== Macaca mulatta SH3BGRL SH3 domain-binding glutamic acid-rich-like protein ==

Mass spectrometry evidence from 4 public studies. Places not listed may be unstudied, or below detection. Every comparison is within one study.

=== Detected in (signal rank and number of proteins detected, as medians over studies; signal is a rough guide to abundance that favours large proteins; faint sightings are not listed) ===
* dorsolateral prefrontal cortex: no. 500 of 1100 (1 study)
* entorhinal cortex: no. 560 of 1300 (1 study)
* primary visual cortex: no. 580 of 1200 (1 study)
* seminal plasma: no. 690 of 1600 (1 study)

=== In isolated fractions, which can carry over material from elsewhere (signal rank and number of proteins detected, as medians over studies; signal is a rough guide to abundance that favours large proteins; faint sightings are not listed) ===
* prefrontal cortex, heat-stable fraction: no. 210 of 1200 (1 study)

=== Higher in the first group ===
* gestation day 135 vs day 85 [albumin-depleted amniotic fluid from pregnant rhesus macaques]: 1.4-fold (n=7)